LSP1 (Lymphocyte specific protein 1), Macaca mulatta

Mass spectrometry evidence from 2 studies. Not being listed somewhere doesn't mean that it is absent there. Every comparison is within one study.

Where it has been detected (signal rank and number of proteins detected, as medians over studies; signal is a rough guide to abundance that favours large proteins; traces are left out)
  spleen; rank 180 of 6400 (1 study)
  thymus; rank 480 of 6800 (1 study)
  ileocecum; rank 860 of 5300 (1 study)
  duodenum; rank 940 of 5900 (1 study)
  cecum; rank 1200 of 6500 (1 study)
  lung; rank 1300 of 6200 (1 study)
  stomach; rank 1400 of 6600 (1 study)
  femoral vein; rank 1700 of 3300 (1 study)
  uterus; rank 2100 of 4800 (1 study)
  adrenal gland; rank 2900 of 7100 (1 study)
  femoral artery; rank 2100 of 3500 (1 study)
  ovary; rank 2400 of 4400 (1 study)
  aortic arch; rank 2800 of 4800 (1 study)
  kidney; rank 3600 of 5900 (1 study)

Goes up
  albumin-depleted amniotic fluid from pregnant rhesus macaques | gestation day 110 vs day 85 | 1.9x (n=7)